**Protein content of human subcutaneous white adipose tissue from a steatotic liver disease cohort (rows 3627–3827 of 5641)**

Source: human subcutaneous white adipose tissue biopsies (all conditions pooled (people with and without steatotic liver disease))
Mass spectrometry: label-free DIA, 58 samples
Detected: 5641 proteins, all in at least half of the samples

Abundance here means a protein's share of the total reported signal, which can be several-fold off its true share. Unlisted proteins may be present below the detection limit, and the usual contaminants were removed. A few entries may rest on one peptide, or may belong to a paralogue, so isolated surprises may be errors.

| rank | gene | protein id | protein | amount (ppm) | detected in |
| --- | --- | --- | --- | --- | --- |
| 3627 | STAU2 | Q9NUL3 | Double-stranded RNA-binding protein Staufen homolog 2 | 7.7 | 57/58 |
| 3628 | KIAA1191 | Q96A73 | Putative monooxygenase p33MONOX | 7.7 | 50/58 |
| 3629 | MRPL2 | Q5T653 | Large ribosomal subunit protein uL2m | 7.7 | 49/58 |
| 3630 | VIT | Q6UXI7 | Vitrin | 7.7 | 49/58 |
| 3631 | CLYBL | Q8N0X4 | Citramalyl-CoA lyase, mitochondrial | 7.7 | 55/58 |
| 3632 | RAB23 | Q9ULC3 | Ras-related protein Rab-23 | 7.7 | 57/58 |
| 3633 | UBA5 | Q9GZZ9 | Ubiquitin-like modifier-activating enzyme 5 | 7.7 | 58/58 |
| 3634 | OTUD7B | Q6GQQ9 | OTU domain-containing protein 7B | 7.7 | 58/58 |
| 3635 | POLR2M | Q6EEV4 | DNA-directed RNA polymerase II subunit GRINL1A, isoforms 4/5 | 7.7 | 51/58 |
| 3636 | DAP | P51397 | Death-associated protein 1 | 7.7 | 56/58 |
| 3637 | FBXL8 | Q96CD0 | F-box/LRR-repeat protein 8 | 7.7 | 29/58 |
| 3638 | CAD | P27708 | Multifunctional protein CAD | 7.7 | 58/58 |
| 3639 | NECTIN1 | Q15223 | Nectin-1 | 7.7 | 53/58 |
| 3640 | TRIM47 | Q96LD4 | E3 ubiquitin-protein ligase TRIM47 | 7.7 | 58/58 |
| 3641 | NSUN2 | Q08J23 | RNA cytosine C(5)-methyltransferase NSUN2 | 7.7 | 58/58 |
| 3642 | ABCB7 | O75027 | Iron-sulfur clusters transporter ABCB7, mitochondrial | 7.7 | 47/58 |
| 3643 | BRI3BP | Q8WY22 | BRI3-binding protein | 7.7 | 57/58 |
| 3644 | SNX27 | Q96L92 | Sorting nexin-27 | 7.7 | 58/58 |
| 3645 | MRPL40 | Q9NQ50 | Large ribosomal subunit protein mL40 | 7.7 | 54/58 |
| 3646 | DIP2A | Q14689 | Disco-interacting protein 2 homolog A | 7.7 | 57/58 |
| 3647 | APP | P05067 | Amyloid-beta precursor protein | 7.7 | 58/58 |
| 3648 | HDHD5 | Q9BXW7 | Haloacid dehalogenase-like hydrolase domain-containing 5 | 7.7 | 56/58 |
| 3649 | AP3M1 | Q9Y2T2 | AP-3 complex subunit mu-1 | 7.7 | 58/58 |
| 3650 | DDX42 | Q86XP3 | ATP-dependent RNA helicase DDX42 | 7.7 | 57/58 |
| 3651 | CBR4 | Q8N4T8 | 3-oxoacyl-[acyl-carrier-protein] reductase | 7.6 | 57/58 |
| 3652 | CBX3 | Q13185 | Chromobox protein homolog 3 | 7.6 | 58/58 |
| 3653 | ECE1 | P42892 | Endothelin-converting enzyme 1 | 7.6 | 57/58 |
| 3654 | EDC4 | Q6P2E9 | Enhancer of mRNA-decapping protein 4 | 7.6 | 58/58 |
| 3655 | CD200 | P41217 | OX-2 membrane glycoprotein | 7.6 | 49/58 |
| 3656 | OCRL | Q01968 | Inositol polyphosphate 5-phosphatase OCRL | 7.6 | 51/58 |
| 3657 | EPM2A | O95278 | Laforin | 7.6 | 57/58 |
| 3658 | RAE1 | P78406 | mRNA export factor RAE1 | 7.6 | 57/58 |
| 3659 | NUP54 | Q7Z3B4 | Nucleoporin p54 | 7.6 | 58/58 |
| 3660 | AP3D1 | O14617 | AP-3 complex subunit delta-1 | 7.6 | 57/58 |
| 3661 | DDX23 | Q9BUQ8 | Probable ATP-dependent RNA helicase DDX23 | 7.6 | 57/58 |
| 3662 | PDE6D | O43924 | Retinal rod rhodopsin-sensitive cGMP 3',5'-cyclic phosphodiesterase subunit delta | 7.6 | 55/58 |
| 3663 | MVB12A | Q96EY5 | Multivesicular body subunit 12A | 7.5 | 58/58 |
| 3664 | FCN1 | O00602 | Ficolin-1 | 7.5 | 42/58 |
| 3665 | SMDT1 | Q9H4I9 | Essential MCU regulator, mitochondrial | 7.5 | 51/58 |
| 3666 | DHX15 | O43143 | ATP-dependent RNA helicase DHX15 | 7.5 | 58/58 |
| 3667 | PLA2G2A | P14555 | Phospholipase A2, membrane associated | 7.5 | 36/58 |
| 3668 | GRWD1 | Q9BQ67 | Glutamate-rich WD repeat-containing protein 1 | 7.5 | 58/58 |
| 3669 | U2SURP | O15042 | U2 snRNP-associated SURP motif-containing protein | 7.5 | 55/58 |
| 3670 | CYP27A1 | Q02318 | Sterol 26-hydroxylase, mitochondrial | 7.5 | 41/58 |
| 3671 | HBM | Q6B0K9 | Hemoglobin subunit mu | 7.5 | 54/58 |
| 3672 | UBTF | P17480 | Nucleolar transcription factor 1 | 7.5 | 57/58 |
| 3673 | SVIP | Q8NHG7 | Small VCP/p97-interacting protein | 7.5 | 55/58 |
| 3674 | UPF3B | Q9BZI7 | Regulator of nonsense transcripts 3B | 7.5 | 57/58 |
| 3675 | TNFAIP2 | Q03169 | Tumor necrosis factor alpha-induced protein 2 | 7.5 | 58/58 |
| 3676 | VPS33B | Q9H267 | Vacuolar protein sorting-associated protein 33B | 7.5 | 56/58 |
| 3677 | MYO1E | Q12965 | Unconventional myosin-Ie | 7.5 | 52/58 |
| 3678 | POFUT2 | Q9Y2G5 | GDP-fucose protein O-fucosyltransferase 2 | 7.5 | 46/58 |
| 3679 | RHOB | P62745 | Rho-related GTP-binding protein RhoB | 7.5 | 42/58 |
| 3680 | DDX21 | Q9NR30 | Nucleolar RNA helicase 2 | 7.5 | 58/58 |
| 3681 | MITF | O75030 | Microphthalmia-associated transcription factor | 7.5 | 56/58 |
| 3682 | PIH1D1 | Q9NWS0 | PIH1 domain-containing protein 1 | 7.5 | 52/58 |
| 3683 | ARL6IP6 | Q8N6S5 | ADP-ribosylation factor-like protein 6-interacting protein 6 | 7.5 | 44/58 |
| 3684 | ALCAM | Q13740 | CD166 antigen | 7.5 | 56/58 |
| 3685 | TPRG1L | Q5T0D9 | Tumor protein p63-regulated gene 1-like protein | 7.5 | 53/58 |
| 3686 | IFIT3 | O14879 | Interferon-induced protein with tetratricopeptide repeats 3 | 7.5 | 58/58 |
| 3687 | ADRA2A | P08913 | Alpha-2A adrenergic receptor | 7.5 | 49/58 |
| 3688 | NOTCH2 | Q04721 | Neurogenic locus notch homolog protein 2 | 7.5 | 57/58 |
| 3689 | CHLSN | Q9BRJ6 | Protein cholesin | 7.5 | 53/58 |
| 3690 | CD300LG | Q6UXG3 | CMRF35-like molecule 9 | 7.5 | 53/58 |
| 3691 | LOXL2 | Q9Y4K0 | Lysyl oxidase homolog 2 | 7.5 | 53/58 |
| 3692 | GLA | P06280 | Alpha-galactosidase A | 7.5 | 56/58 |
| 3693 | PHLDB2 | Q86SQ0 | Pleckstrin homology-like domain family B member 2 | 7.5 | 58/58 |
| 3694 | CUL5 | Q93034 | Cullin-5 | 7.5 | 58/58 |
| 3695 | PIGS | Q96S52 | GPI-anchor transamidase component PIGS | 7.5 | 57/58 |
| 3696 | GPHN | Q9NQX3 | Gephyrin | 7.4 | 58/58 |
| 3697 | TERF2IP | Q9NYB0 | Telomeric repeat-binding factor 2-interacting protein 1 | 7.4 | 58/58 |
| 3698 | SMARCA2 | P51531 | SWI/SNF-related matrix-associated actin-dependent regulator of chromatin subfamily A member 2 | 7.4 | 55/58 |
| 3699 | LGALSL | Q3ZCW2 | Galectin-related protein | 7.4 | 58/58 |
| 3700 | STT3B | Q8TCJ2 | Dolichyl-diphosphooligosaccharide--protein glycosyltransferase subunit STT3B | 7.4 | 56/58 |
| 3701 | THRSP | Q92748 | Thyroid hormone-inducible hepatic protein | 7.4 | 52/58 |
| 3702 | MTIF3 | Q9H2K0 | Translation initiation factor IF-3, mitochondrial | 7.4 | 52/58 |
| 3703 | PPIG | Q13427 | Peptidyl-prolyl cis-trans isomerase G | 7.4 | 47/58 |
| 3704 | SETD3 | Q86TU7 | Actin-histidine N-methyltransferase | 7.4 | 49/58 |
| 3705 | CIAO2B | Q9Y3D0 | Cytosolic iron-sulfur assembly component 2B | 7.4 | 47/58 |
| 3706 | CDC42SE2 | Q9NRR3 | CDC42 small effector protein 2 | 7.4 | 53/58 |
| 3707 | PKIG | Q9Y2B9 | cAMP-dependent protein kinase inhibitor gamma | 7.4 | 40/58 |
| 3708 | ADAMTSL4 | Q6UY14 | ADAMTS-like protein 4 | 7.4 | 56/58 |
| 3709 | PIK3R4 | Q99570 | Phosphoinositide 3-kinase regulatory subunit 4 | 7.4 | 58/58 |
| 3710 | NDUFB7 | P17568 | NADH dehydrogenase [ubiquinone] 1 beta subcomplex subunit 7 | 7.4 | 49/58 |
| 3711 | IMPDH1 | P20839 | Inosine-5'-monophosphate dehydrogenase 1 | 7.4 | 55/58 |
| 3712 | RABEPK | Q7Z6M1 | Rab9 effector protein with kelch motifs | 7.4 | 47/58 |
| 3713 | MYO6 | Q9UM54 | Unconventional myosin-VI | 7.4 | 58/58 |
| 3714 | SLMAP | Q14BN4 | Sarcolemmal membrane-associated protein | 7.4 | 53/58 |
| 3715 | AK6 | Q9Y3D8 | Adenylate kinase isoenzyme 6 | 7.3 | 50/58 |
| 3716 | SRA1 | Q9HD15 | Steroid receptor RNA activator 1 | 7.3 | 52/58 |
| 3717 | FHOD1 | Q9Y613 | FH1/FH2 domain-containing protein 1 | 7.3 | 58/58 |
| 3718 | UBQLN4 | Q9NRR5 | Ubiquilin-4 | 7.3 | 57/58 |
| 3719 | USP4 | Q13107 | Ubiquitin carboxyl-terminal hydrolase 4 | 7.3 | 57/58 |
| 3720 | BCAS2 | O75934 | Pre-mRNA-splicing factor SPF27 | 7.3 | 56/58 |
| 3721 | UBE2Z | Q9H832 | Ubiquitin-conjugating enzyme E2 Z | 7.3 | 57/58 |
| 3722 | SPAG7 | O75391 | Sperm-associated antigen 7 | 7.3 | 44/58 |
| 3723 | CRTC1 | Q6UUV9 | CREB-regulated transcription coactivator 1 | 7.3 | 55/58 |
| 3724 | NCEH1 | Q6PIU2 | Neutral cholesterol ester hydrolase 1 | 7.3 | 52/58 |
| 3725 | ELMO1 | Q92556 | Engulfment and cell motility protein 1 | 7.3 | 56/58 |
| 3726 | TBC1D15 | Q8TC07 | TBC1 domain family member 15 | 7.3 | 58/58 |
| 3727 | WDR45 | Q9Y484 | WD repeat domain phosphoinositide-interacting protein 4 | 7.3 | 30/58 |
| 3728 | WASHC4 | Q2M389 | WASH complex subunit 4 | 7.3 | 57/58 |
| 3729 | CASP7 | P55210 | Caspase-7 | 7.3 | 56/58 |
| 3730 | EIF3M | Q7L2H7 | Eukaryotic translation initiation factor 3 subunit M | 7.3 | 58/58 |
| 3731 | MRPS25 | P82663 | Small ribosomal subunit protein mS25 | 7.3 | 52/58 |
| 3732 | FEZ2 | Q9UHY8 | Fasciculation and elongation protein zeta-2 | 7.3 | 51/58 |
| 3733 | ACE | P12821 | Angiotensin-converting enzyme | 7.3 | 57/58 |
| 3734 | EXOG | Q9Y2C4 | Nuclease EXOG, mitochondrial | 7.3 | 56/58 |
| 3735 | MTMR6 | Q9Y217 | Phosphatidylinositol-3,5-bisphosphate 3-phosphatase MTMR6 | 7.3 | 46/58 |
| 3736 | SCAF4 | O95104 | SR-related and CTD-associated factor 4 | 7.2 | 45/58 |
| 3737 | LPCAT2 | Q7L5N7 | Lysophosphatidylcholine acyltransferase 2 | 7.2 | 53/58 |
| 3738 | MCC | P23508 | Colorectal mutant cancer protein | 7.2 | 57/58 |
| 3739 | TUBA8 | Q9NY65 | Tubulin alpha-8 chain | 7.2 | 56/58 |
| 3740 | CRISP3 | P54108 | Cysteine-rich secretory protein 3 | 7.2 | 41/58 |
| 3741 | CELF1 | Q92879 | CUGBP Elav-like family member 1 | 7.2 | 52/58 |
| 3742 | MCFD2 | Q8NI22 | Multiple coagulation factor deficiency protein 2 | 7.2 | 51/58 |
| 3743 | RASSF4 | Q9H2L5 | Ras association domain-containing protein 4 | 7.2 | 38/58 |
| 3744 | PIP4K2B | P78356 | Phosphatidylinositol 5-phosphate 4-kinase type-2 beta | 7.2 | 54/58 |
| 3745 | PDP1 | Q9P0J1 | [Pyruvate dehydrogenase [acetyl-transferring]]-phosphatase 1, mitochondrial | 7.2 | 58/58 |
| 3746 | AKAP13 | Q12802 | A-kinase anchor protein 13 | 7.2 | 58/58 |
| 3747 | FGFR1 | P11362 | Fibroblast growth factor receptor 1 | 7.2 | 50/58 |
| 3748 | RB1CC1 | Q8TDY2 | RB1-inducible coiled-coil protein 1 | 7.2 | 46/58 |
| 3749 | G0S2 | P27469 | G0/G1 switch protein 2 | 7.2 | 54/58 |
| 3750 | QTRT1 | Q9BXR0 | Queuine tRNA-ribosyltransferase catalytic subunit 1 | 7.2 | 42/58 |
| 3751 | PTPRJ | Q12913 | Receptor-type tyrosine-protein phosphatase eta | 7.2 | 57/58 |
| 3752 | PLXND1 | Q9Y4D7 | Plexin-D1 | 7.2 | 56/58 |
| 3753 | DNAJC19 | Q96DA6 | Mitochondrial import inner membrane translocase subunit TIM14 | 7.2 | 52/58 |
| 3754 | CRYZL1 | O95825 | Quinone oxidoreductase-like protein 1 | 7.2 | 45/58 |
| 3755 | POMP | Q9Y244 | Proteasome maturation protein | 7.2 | 50/58 |
| 3756 | RAB3GAP2 | Q9H2M9 | Rab3 GTPase-activating protein non-catalytic subunit | 7.2 | 57/58 |
| 3757 | THADA | Q6YHU6 | tRNA (32-2'-O)-methyltransferase regulator THADA | 7.2 | 47/58 |
| 3758 | MYCT1 | Q8N699 | Myc target protein 1 | 7.2 | 53/58 |
| 3759 | MRPS18A | Q9NVS2 | Large ribosomal subunit protein mL66 | 7.2 | 45/58 |
| 3760 | ATXN2 | Q99700 | Ataxin-2 | 7.2 | 58/58 |
| 3761 | SLC39A11 | Q8N1S5 | Zinc transporter ZIP11 | 7.2 | 49/58 |
| 3762 | AKT1 | P31749 | RAC-alpha serine/threonine-protein kinase | 7.1 | 55/58 |
| 3763 | WIPI1 | Q5MNZ9 | WD repeat domain phosphoinositide-interacting protein 1 | 7.1 | 56/58 |
| 3764 | RAB35 | Q15286 | Ras-related protein Rab-35 | 7.1 | 57/58 |
| 3765 | PDRG1 | Q9NUG6 | p53 and DNA damage-regulated protein 1 | 7.1 | 40/58 |
| 3766 | TAF10 | Q12962 | Transcription initiation factor TFIID subunit 10 | 7.1 | 55/58 |
| 3767 | MRPS15 | P82914 | Small ribosomal subunit protein uS15m | 7.1 | 45/58 |
| 3768 | SHBG | P04278 | Sex hormone-binding globulin | 7.1 | 57/58 |
| 3769 | ITM2B | Q9Y287 | Integral membrane protein 2B | 7.1 | 57/58 |
| 3770 | NT5DC1 | Q5TFE4 | 5'-nucleotidase domain-containing protein 1 | 7.1 | 58/58 |
| 3771 | RPS27L | Q71UM5 | Ribosomal protein eS27-like | 7.1 | 46/58 |
| 3772 | TMBIM1 | Q969X1 | Protein lifeguard 3 | 7.1 | 43/58 |
| 3773 | PID1 | Q7Z2X4 | PTB-containing, cubilin and LRP1-interacting protein | 7.1 | 55/58 |
| 3774 | PPP6C | O00743 | Serine/threonine-protein phosphatase 6 catalytic subunit | 7.1 | 53/58 |
| 3775 | SIGLEC1 | Q9BZZ2 | Sialoadhesin | 7.1 | 58/58 |
| 3776 | PGM2L1 | Q6PCE3 | Glucose 1,6-bisphosphate synthase | 7.1 | 54/58 |
| 3777 | PAPLN | O95428 | Papilin | 7.1 | 56/58 |
| 3778 | ARMCX3 | Q9UH62 | Armadillo repeat-containing X-linked protein 3 | 7.1 | 54/58 |
| 3779 | XRCC1 | P18887 | DNA repair protein XRCC1 | 7.1 | 57/58 |
| 3780 | GNA12 | Q03113 | Guanine nucleotide-binding protein subunit alpha-12 | 7.1 | 55/58 |
| 3781 | PPP5C | P53041 | Serine/threonine-protein phosphatase 5 | 7.1 | 55/58 |
| 3782 | VTI1A | Q96AJ9 | Vesicle transport through interaction with t-SNAREs homolog 1A | 7.1 | 51/58 |
| 3783 | EIF2B5 | Q13144 | Translation initiation factor eIF2B subunit epsilon | 7.1 | 57/58 |
| 3784 | PLCD3 | Q8N3E9 | 1-phosphatidylinositol 4,5-bisphosphate phosphodiesterase delta-3 | 7 | 55/58 |
| 3785 | TMEM119 | Q4V9L6 | Transmembrane protein 119 | 7 | 46/58 |
| 3786 | NT5C3A | Q9H0P0 | Cytosolic 5'-nucleotidase 3A | 7 | 55/58 |
| 3787 | ACBD6 | Q9BR61 | Acyl-CoA-binding domain-containing protein 6 | 7 | 51/58 |
| 3788 | OSBPL11 | Q9BXB4 | Oxysterol-binding protein-related protein 11 | 7 | 57/58 |
| 3789 | ENY2 | Q9NPA8 | Transcription and mRNA export factor ENY2 | 7 | 54/58 |
| 3790 | MFSD10 | Q14728 | Major facilitator superfamily domain-containing protein 10 | 7 | 49/58 |
| 3791 | EGLN1 | Q9GZT9 | Egl nine homolog 1 | 7 | 54/58 |
| 3792 | UNC119B | A6NIH7 | Protein unc-119 homolog B | 7 | 56/58 |
| 3793 | EEPD1 | Q7L9B9 | Endonuclease/exonuclease/phosphatase family domain-containing protein 1 | 7 | 57/58 |
| 3794 | TPD52L1 | Q16890 | Tumor protein D53 | 7 | 52/58 |
| 3795 | GOLIM4 | O00461 | Golgi integral membrane protein 4 | 7 | 56/58 |
| 3796 | SLC19A3 | Q9BZV2 | Thiamine transporter 2 | 7 | 54/58 |
| 3797 | CTBP2 | P56545 | C-terminal-binding protein 2 | 7 | 54/58 |
| 3798 | UBA7 | P41226 | Ubiquitin-like modifier-activating enzyme 7 | 7 | 57/58 |
| 3799 | CKMT2 | P17540 | Creatine kinase S-type, mitochondrial | 7 | 55/58 |
| 3800 | FRZB | Q92765 | Secreted frizzled-related protein 3 | 7 | 38/58 |
| 3801 | BSDC1 | Q9NW68 | BSD domain-containing protein 1 | 7 | 58/58 |
| 3802 | MAP1LC3A | Q9H492 | Microtubule-associated protein 1 light chain 3 alpha | 6.9 | 49/58 |
| 3803 | VCPIP1 | Q96JH7 | Deubiquitinating protein VCPIP1 | 6.9 | 58/58 |
| 3804 | EIF2B4 | Q9UI10 | Translation initiation factor eIF2B subunit delta | 6.9 | 54/58 |
| 3805 | STAT6 | P42226 | Signal transducer and activator of transcription 6 | 6.9 | 58/58 |
| 3806 | GMPS | P49915 | GMP synthase [glutamine-hydrolyzing] | 6.9 | 57/58 |
| 3807 | PQBP1 | O60828 | Polyglutamine-binding protein 1 | 6.9 | 54/58 |
| 3808 | CRTC3 | Q6UUV7 | CREB-regulated transcription coactivator 3 | 6.9 | 57/58 |
| 3809 | ELOVL1 | Q9BW60 | Very long chain fatty acid elongase 1 | 6.9 | 55/58 |
| 3810 | FEN1 | P39748 | Flap endonuclease 1 | 6.9 | 55/58 |
| 3811 | ASMTL | O95671 | Probable bifunctional dTTP/UTP pyrophosphatase/methyltransferase protein | 6.9 | 44/58 |
| 3812 | UBE2G1 | P62253 | Ubiquitin-conjugating enzyme E2 G1 | 6.9 | 48/58 |
| 3813 | IK | Q13123 | Protein Red | 6.9 | 57/58 |
| 3814 | AASDHPPT | Q9NRN7 | L-aminoadipate-semialdehyde dehydrogenase-phosphopantetheinyl transferase | 6.9 | 57/58 |
| 3815 | MRPS31 | Q92665 | Small ribosomal subunit protein mS31 | 6.9 | 56/58 |
| 3816 | ILKAP | Q9H0C8 | Integrin-linked kinase-associated serine/threonine phosphatase 2C | 6.9 | 41/58 |
| 3817 | ADHFE1 | Q8IWW8 | Hydroxyacid-oxoacid transhydrogenase, mitochondrial | 6.9 | 57/58 |
| 3818 | PTAR1 | Q7Z6K3 | Protein prenyltransferase alpha subunit repeat-containing protein 1 | 6.9 | 38/58 |
| 3819 | UVRAG | Q9P2Y5 | UV radiation resistance-associated gene protein | 6.9 | 51/58 |
| 3820 | PPP1R12B | O60237 | Protein phosphatase 1 regulatory subunit 12B | 6.9 | 58/58 |
| 3821 | GIPC2 | Q8TF65 | PDZ domain-containing protein GIPC2 | 6.9 | 50/58 |
| 3822 | NLN | Q9BYT8 | Neurolysin, mitochondrial | 6.8 | 55/58 |
| 3823 | BECN1 | Q14457 | Beclin-1 | 6.8 | 57/58 |
| 3824 | STS | P08842 | Steryl-sulfatase | 6.8 | 46/58 |
| 3825 | ABHD15 | Q6UXT9 | Protein ABHD15 | 6.8 | 48/58 |
| 3826 | ECM2 | O94769 | Extracellular matrix protein 2 | 6.8 | 58/58 |
| 3827 | TBCEL | Q5QJ74 | Tubulin-specific chaperone cofactor E-like protein | 6.8 | 58/58 |